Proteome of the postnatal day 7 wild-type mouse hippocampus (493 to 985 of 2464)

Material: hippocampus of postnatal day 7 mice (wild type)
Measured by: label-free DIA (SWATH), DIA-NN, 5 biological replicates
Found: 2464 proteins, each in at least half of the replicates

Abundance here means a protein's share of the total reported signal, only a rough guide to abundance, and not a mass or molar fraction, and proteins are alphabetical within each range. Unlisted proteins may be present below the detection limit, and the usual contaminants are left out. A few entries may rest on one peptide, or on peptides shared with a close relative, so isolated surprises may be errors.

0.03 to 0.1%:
Aars1 [Q8BGQ7]
Abi2/Abi1 [P62484]
Acaa2 [Q8BWT1]
Acadl [P51174]
Acat2 [Q8CAY6]
Acot1 [O55137]
Acox1 [Q9R0H0]
Acp1 [Q9D358]
Afp [P02772]
Ahcy [P50247]
Ahsa1 [Q8BK64]
Akr1b1 [P45376]
Alcam [Q61490]
Aldh2 [P47738]
Alg2 [Q9DBE8]
Ank2 [Q8C8R3]
Anxa5 [P48036]
Anxa6 [P14824]
Ap1b1 [O35643]
Ap1g1 [P22892]
App [P12023]
Aprt [P08030]
Arhgap1 [Q5FWK3]
Atox1 [O08997]
Atp1a2 [Q6PIE5]
Atp1b3 [P97370]
Atp2b2 [Q9R0K7]
Atp5mk [Q78IK2]
Atp6v1d [P57746]
Atp6v1f [Q9D1K2]
Atxn10 [P28658]
Bax [Q07813]
Bzw1 [Q9CQC6]
Bzw2/Bzw1 [Q91VK1]
Cab39 [Q06138]
Cacybp [Q9CXW3]
Cadm2 [Q8BLQ9]
Calu [O35887]
Camk2g [Q923T9]
Camkv [Q3UHL1]
Capza1 [P47753]
Cat [P24270]
Cbx3 [P23198]
Cd81 [P35762]
Cdh13 [Q9WTR5]
Celf2 [Q9Z0H4]
Cisd1 [Q91WS0]
Clta [O08585]
Cltb [Q6IRU5]
Cndp2 [Q9D1A2]
Coro1c [Q9WUM4]
Cox6a1 [P43024]
Cpe [Q00493]
Cse1l [Q9ERK4]
Csnk2a1 [Q60737]
Ctnna2 [Q61301]
Ctnnb1 [Q02248]
Ctsd [P18242]
Cyb5b [Q9CQX2]
Cyb5r3 [Q9DCN2]
Cyfip2 [Q5SQX6]
Dars1 [Q922B2]
Ddah2 [Q99LD8]
Ddt [O35215]
Ddx1 [Q91VR5]
Ddx39b [Q9Z1N5]
Ddx3x [Q62167]
Ddx6 [P54823]
Dhx29 [Q6PGC1]
Dlat [Q8BMF4]
Dlst [Q9D2G2]
Dpp6 [Q9Z218]
Dync1li1 [Q8R1Q8]
Echs1 [Q8BH95]
Eif3a [P23116]
Eif4a2 [P10630]
Elavl1 [P70372]
Elavl2 [Q60899]
Elavl3 [Q60900]
Epb41l1 [Q9Z2H5]
Esd [Q9R0P3]
Etfb [Q9DCW4]
Fdps [Q920E5]
Fkbp3 [Q62446]
Fubp1 [Q91WJ8]
Gabarapl2 [P60521]
Ganab [Q8BHN3]
Gars1 [Q9CZD3]
Gdpd1 [Q9CRY7]
Get3 [O54984]
Glrx3 [Q9CQM9]
Gmfb [Q9CQI3]
Gpd1l [Q3ULJ0]
Gpd2 [Q64521]
Gsdme [Q9Z2D3]
H1-1 [P43275]
Hacd3 [Q8K2C9]
Hmgb3 [O54879]
Hnrnpm [Q9D0E1]
Hnrnpul2 [Q00PI9]
Hp1bp3 [Q3TEA8]
Hpca [P84075]
Hprt1 [P00493]
Hsbp1 [Q9CQZ1]
Hsph1 [Q61699]
Idh3g [P70404]
Igsf10 [Q3V1M1]
Immt [Q8CAQ8]
Impa1 [O55023]
Ipo5 [Q8BKC5]
Isoc1 [Q91V64]
Jpt1 [P97825]
Khsrp [Q3U0V1]
Kif2a [P28740]
Kif5c [P28738]
Klc1 [O88447]
Lrrc59 [Q922Q8]
Lxn [P70202]
Macroh2a1 [Q9QZQ8]
Map1a [Q9QYR6]
Map1lc3b [Q9CQV6]
Map6 [Q7TSJ2]
Mapk3 [Q63844]
Mgst3 [Q9CPU4]
Mtch1 [Q791T5]
Mtch2 [Q791V5]
Myl12b [Q3THE2]
Myo5a [Q99104]
Naca [P70670]
Nars1 [Q8BP47]
Nbea [Q9EPN1]
Nckap1 [P28660]
Ndrg3 [Q9QYF9]
Ndufa10 [Q99LC3]
Ndufa6 [Q9CQZ5]
Ndufa8 [Q9DCJ5]
Ndufb10 [Q9DCS9]
Ndufb4 [Q9CQC7]
Ndufs3 [Q9DCT2]
Ndufv1 [Q91YT0]
Ndufv2 [Q9D6J6]
Nedd8 [P29595]
Nefm [P08553]
Nipsnap3b [Q9CQE1]
Nsfl1c [Q9CZ44]
Oat [P29758]
Ogdh [Q60597]
Ola1 [Q9CZ30]
Park7 [Q99LX0]
Pcsk1n [Q9QXV0]
Pdap1 [Q3UHX2]
Pdhb [Q9D051]
Pdxp [P60487]
Pea15 [Q62048]
Pfdn6 [Q03958]
Pfkm [P47857]
Pgd [Q9DCD0]
Pgm2l1 [Q8CAA7]
Phpt1 [Q9DAK9]
Pitpna [P53810]
Plpp3 [Q99JY8]
Ppp1r1a [Q9ERT9]
Ppp2ca [P63330]
Prep [Q9QUR6]
Prkaca [P05132]
Prpf19 [Q99KP6]
Prxl2a [Q9CYH2]
Psat1 [Q99K85]
Psip1 [Q99JF8]
Psma2 [P49722]
Psmb3 [Q9R1P1]
Psmb5 [O55234]
Psmb6 [Q60692]
Psmc1 [P62192]
Psmc2 [P46471]
Psmc4 [P54775]
Psmd11 [Q8BG32]
Psmd4 [O35226]
Psme1 [P97371]
Ptn [P63089]
Rab5c [P35278]
Ranbp1 [P34022]
Rap1gds1 [E9Q912]
Rapgef2 [Q8CHG7]
Rhoa [Q9QUI0]
Rpl19 [P84099]
Rpl21 [O09167]
Rpl36 [P47964]
Rpl39 [P62892]
Rpl5 [P47962]
Rpn1 [Q91YQ5]
Rpn2 [Q9DBG6]
Rps11 [P62281]
Rps17 [P63276]
Rps20 [P60867]
Rps26 [P62855]
Rps5 [P97461]
Scp2 [P32020]
Sdha [Q8K2B3]
Septin5 [Q9Z2Q6]
Septin9 [Q80UG5]
Serpinh1 [P19324]
Sfxn1 [Q99JR1]
Sgta [Q8BJU0]
Sh3bgrl [Q9JJU8]
Slc12a5 [Q91V14]
Slc25a11 [Q9CR62]
Slc25a12 [Q8BH59]
Snrpd2 [P62317]
Snrpd3 [P62320]
Snrpe [P62305]
Snx12 [O70493]
Snx3 [O70492]
Sod2 [P09671]
Srsf7 [Q8BL97]
Ssb [P32067]
Stx1b [P61264]
Suclg1 [Q9WUM5]
Taldo1 [Q93092]
Tecr [Q9CY27]
Tnc [Q80YX1]
Tpm4 [Q6IRU2]
Tppp3 [Q9CRB6]
Trim28 [Q62318]
Tsn [Q62348]
Ttr [P07309]
Txndc17 [Q9CQM5]
Txnrd1 [Q9JMH6]
U2af2 [P26369]
Ube2d1 [P61080]
Ube2k [P61087]
Ube2m [P61082]
Uchl3 [Q9JKB1]
Uqcrh [P99028]
Wars1 [P32921]
Wasf1 [Q8R5H6]
Ykt6 [Q9CQW1]

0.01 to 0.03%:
Abat [P61922]
Acaa1a [Q921H8]
Acadm [P45952]
Actl6b/Actl6a [Q99MR0]
Add2 [Q9QYB8]
Adrm1 [Q9JKV1]
Ak5 [Q920P5]
Akap12 [Q9WTQ5]
Alyref/Alyref2 [O08583]
Anp32b [Q9EST5]
Ap1m1 [P35585]
Apoo [Q9DCZ4]
Arcn1 [Q5XJY5]
Arf4 [P61750]
Arl6ip5 [Q8R5J9]
Arpc3 [Q9JM76]
Asrgl1 [Q8C0M9]
Atic [Q9CWJ9]
Atl1 [Q8BH66]
Atp5f1d [Q9D3D9]
Atp6v1g1 [Q9CR51]
Brk1 [Q91VR8]
Cadm1 [Q8R5M8]
Cadm3 [Q99N28]
Cadps [Q80TJ1]
Cap1 [P40124]
Caprin1 [Q60865]
Casp3 [P70677]
Ccar2 [Q8VDP4]
Ccdc6 [D3YZP9]
Cd47 [Q61735]
Chl1 [P70232]
Clasp2 [Q8BRT1]
Cnbp [P53996]
Copa [Q8CIE6]
Copb1 [Q9JIF7]
Coro1a [O89053]
Cspg5 [Q71M36]
Cst3 [P21460]
Ctbp1/Ctbp2 [O88712]
Ctsb [P10605]
Cuta [Q9CQ89]
Cyc1 [Q9D0M3]
Cyp51a1 [Q8K0C4]
Cyth3/Cyth2/Cyth1 [O08967]
Dad1 [P61804]
Dctn1 [O08788]
Dctn3 [Q9Z0Y1]
Ddb1 [Q3U1J4]
Ddx17 [Q501J6]
Dmtn [Q9WV69]
Dnaja1 [P63037]
Dnaja2 [Q9QYJ0]
Dnajc6 [Q80TZ3]
Dnm3 [Q8BZ98]
Dnpep [Q9Z2W0]
Eef1d [P57776]
Eif2s1 [Q6ZWX6]
Eif2s2 [Q99L45]
Eif2s3x [Q9Z0N1]
Eif3b [Q8JZQ9]
Eif3c [Q8R1B4]
Eif3f [Q9DCH4]
Eif3l [Q8QZY1]
Eif4a3 [Q91VC3]
Eif4g1 [Q6NZJ6]
Elavl4 [Q61701]
Eloc [P83940]
Enoph1 [Q8BGB7]
Erc2 [Q6PH08]
Ergic1 [Q9DC16]
Erlin2 [Q8BFZ9]
Etf1 [Q8BWY3]
Etfdh [Q921G7]
Fads2 [Q9Z0R9]
Fkbp1a [P26883]
Fxyd6 [Q9D164]
G6pdx [Q00612]
Gdap1 [O88741]
Gdap1l1 [Q8VE33]
Glo1 [Q9CPU0]
Glrx [Q9QUH0]
Gls [D3Z7P3]
Gmps [Q3THK7]
Gnas [Q6R0H7]
Gng7 [Q61016]
Gphn [Q8BUV3]
Gprin1 [Q3UNH4]
Gpx4 [O70325]
Grb2 [Q60631]
Gria1 [P23818]
Grm3 [Q9QYS2]
Gsk3b [Q9WV60]
Gspt1 [Q8R050]
Gsr [P47791]
Gstm5 [P48774]
Gsto1 [O09131]
H3c2 [P84228]
Hadha [Q8BMS1]
Hadhb [Q99JY0]
Hars1 [Q61035]
Hdac2 [P70288]
Hdgfl3 [Q9JMG7]
Hdhd2 [Q3UGR5]
Hnrnpf [Q9Z2X1]
Hsd17b10 [O08756]
Hsd17b4 [P51660]
Hyou1 [Q9JKR6]
Idh2 [P54071]
Idi1 [P58044]
Inpp1 [P49442]
Khdrbs1 [Q60749]
Kif1a [P33173]
Lancl2 [Q9JJK2]
Letm1 [Q9Z2I0]
Lrp1 [Q91ZX7]
Lrpprc [Q6PB66]
Lta4h [P24527]
Mal2 [Q8BI08]
Maoa [Q64133]
Map2k1 [P31938]
Mapk1 [P63085]
Mapre2 [Q8R001]
Me1 [P06801]
Mien1 [Q9CQ86]
Mpdu1 [Q9R0Q9]
Mrpl12 [Q9DB15]
Mtdh [Q80WJ7]
Mvd [Q99JF5]
Mycbp2 [Q7TPH6]
Mydgf [Q9CPT4]
Myef2 [Q8C854]
Nap1l4 [Q78ZA7]
Napa [Q9DB05]
Napb [P28663]
Naxe [Q8K4Z3]
Ncam2 [O35136]
Ncs1 [Q8BNY6]
Ndrg4 [Q8BTG7]
Ndufa2 [Q9CQ75]
Ndufa9 [Q9DC69]
Ndufb9 [Q9CQJ8]
Ndufc2 [Q9CQ54]
Ndufs2 [Q91WD5]
Ndufs4 [Q9CXZ1]
Ndufs5 [Q99LY9]
Necap1 [Q9CR95]
Nedd4 [P46935]
Nherf1 [P70441]
Nipsnap1 [O55125]
Nln [Q91YP2]
Nova2 [A0A1W2P872]
Npm1 [Q61937]
Nptxr [Q99J85]
Nrxn1 [Q9CS84]
Ntm [Q99PJ0]
Nudc [O35685]
Nudt21 [Q9CQF3]
Nutf2 [P61971]
Oga [Q9EQQ9]
Pak3 [Q61036]
Pals2 [Q9JLB0]
Pcyox1 [Q9CQF9]
Pdcd5 [P56812]
Pdia4 [P08003]
Pdxk [Q8K183]
Pfdn2 [O70591]
Pfkl [P12382]
Phyhipl [Q8BGT8]
Pin1 [Q9QUR7]
Ppme1 [Q8BVQ5]
Ppp1ca [P62137]
Ppp1cb [P62141]
Ppp1cc [P63087]
Ppp1r9b [Q6R891]
Prkcsh [O08795]
Prmt5 [Q8CIG8]
Prps2/Prps1 [Q9CS42]
Prune1 [Q8BIW1]
Psmb4 [P99026]
Psmc3 [O88685]
Psmd1 [Q3TXS7]
Psmd13 [Q9WVJ2]
Psmd2 [Q8VDM4]
Psmd3 [P14685]
Psmd6 [Q99JI4]
Psmd8 [Q9CX56]
Pspc1 [Q8R326]
Ptgds [O09114]
Ptpa [P58389]
Pura [P42669]
Qdpr [Q8BVI4]
Rab3c [P62823]
Rab6a [P35279]
Rab6b [P61294]
Rac3 [P60764]
Rad23a/Rad23b [P54726]
Rbm3 [O89086]
Rbp1 [Q00915]
Rcn2 [Q8BP92]
Rheb [Q921J2]
Rpl10 [Q6ZWV3]
Rpl8 [P62918]
Ruvbl2 [Q9WTM5]
Sarnp [Q9D1J3]
Scg2 [Q03517]
Sdhc [Q9CZB0]
Septin2 [P42208]
Sfxn5 [Q925N0]
Shtn1 [Q8K2Q9]
Slc1a2 [P43006]
Slc4a4 [O88343]
Slc8a1 [P70414]
Smap1 [Q91VZ6]
Snap47 [Q8R570]
Snd1 [Q78PY7]
Snrnp70 [Q62376]
Snrpd1 [P62315]
Srsf2 [Q62093]
Srsf3 [P84104]
Ssr1 [Q9CY50]
Ssr4 [Q62186]
Strap [Q9Z1Z2]
Stt3b [Q3TDQ1]
Stx1a [O35526]
Sucla2 [Q9Z2I9]
Sv2b [Q8BG39]
Tagln2 [Q9WVA4]
Tagln3 [Q9R1Q8]
Tbca [P48428]
Tbcb [Q9D1E6]
Tfg [Q9Z1A1]
Timm13 [P62075]
Tm9sf3 [Q9ET30]
Tmem33 [Q9CR67]
Tmx4 [Q8C0L0]
Tnik [P83510]
Tollip [Q9QZ06]
Tomm70 [Q9CZW5]
Top2b [Q64511]
Tra2b [P62996]
Trim2 [Q9ESN6]
Twf1 [Q91YR1]
Ube2d3/Ube2d2 [P61079]
Ube2i [P63280]
Ube2l3 [P68037]
Ube3a [O08759]
Ubqln2 [Q9QZM0]
Ubr4 [A2AN08]
Usp9x [P70398]
Vbp1 [P61759]
Vma21 [Q78T54]
Vps26a [P40336]
Wdr47 [Q8CGF6]
Xpnpep1 [Q6P1B1]
Yars1 [Q91WQ3]